Saccharomyces cerevisiae HRT3 F-box protein HRT3 [Q12347]

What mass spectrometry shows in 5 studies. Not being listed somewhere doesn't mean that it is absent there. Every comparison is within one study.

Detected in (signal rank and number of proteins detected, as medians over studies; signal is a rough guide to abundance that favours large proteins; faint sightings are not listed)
cultured cells  no. 3100 of 4500 (2 studies, 3000 to 3200)

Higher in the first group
wild-type Saccharomyces cerevisiae cells grown in SCD medium; rpn4 deletion vs wild type, both untreated: 1.7x (n=4)
Saccharomyces cerevisiae cells; UPF3 deletion vs wild type: 2x (n=4)

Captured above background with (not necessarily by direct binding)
anti-GFP pull-downs from Saccharomyces cerevisiae cells expressing GFP or GFP-Sgt1; GFP-Sgt1 pull-down vs GFP alone, at 30 °C: 7.6x (n=4)
anti-GFP pull-downs from Saccharomyces cerevisiae cells expressing GFP or GFP-Sgt1; GFP-Sgt1 pull-down vs GFP alone, after heat shock at 42 °C for 30 min: 6.4x (n=4)